## Mus musculus Tns4, Tensin-4

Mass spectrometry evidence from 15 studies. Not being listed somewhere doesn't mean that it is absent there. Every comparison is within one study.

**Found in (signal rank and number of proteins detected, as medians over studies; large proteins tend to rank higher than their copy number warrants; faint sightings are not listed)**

• intestinal crypts; no. 2300 of 4100 (1 study)
• colon epithelial cells; no. 3600 of 7300 (2 studies, 3300 to 3800)
• Hepa 1-6 cells; no. 3100 of 4500 (1 study)
• paw skin; no. 4200 of 6900 (2 studies, 4100 to 4300)
• colon epithelium (Mus musculus with Citrobacter rodentium); no. 4200 of 6300 (1 study)
• colon; no. 4600 of 7400 (2 studies, 3400 to 5800)

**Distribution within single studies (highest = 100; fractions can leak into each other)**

• fractions of 4T1 cells: small extracellular vesicles 100, large extracellular vesicles 16, blebbisomes 16, motile vesicles 12, down to 2800 g pellet 10

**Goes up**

• Kras G12D induction (doxycycline 24 h) vs uninduced [mouse iKras pancreatic ductal adenocarcinoma cells]: 6.5-fold (n=2)
• cligosiban vs vehicle gel, both with imiquimod [back skin of adult mice]: 1.7-fold (n=6)

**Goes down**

• 24 h starvation vs untreated [cultured Kras-driven mouse cancer cells (PMXS vector control line)]: 1.3-fold (n=3)
• wild-type C. rodentium-attached cells (6 dpi) vs uninfected [EpCAM+ colonic epithelial cells sorted from distal colon of C57BL/6 mice]: 2.7-fold (n=3)
• CRM12 C. rodentium-attached cells (6 dpi) vs uninfected [EpCAM+ colonic epithelial cells sorted from distal colon of C57BL/6 mice]: 2.2-fold (n=3)
• wild-type Citrobacter rodentium infection vs uninfected [intestinal epithelial cells isolated from the colon of mice]: 1.6-fold (n=2)
• Foxn1 overexpression vs GFP control, both in normoxia [cultured mouse keratinocytes co-cultured with dermal fibroblasts]: 2.5-fold
• Foxn1 overexpression vs GFP control, both in hypoxia [cultured mouse keratinocytes co-cultured with dermal fibroblasts]: 2.2-fold

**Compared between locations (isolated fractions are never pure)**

• MoVes vs small EVs [extracellular vesicles from mouse 4T1 breast cancer cells]: 7.5-fold lower (n=3)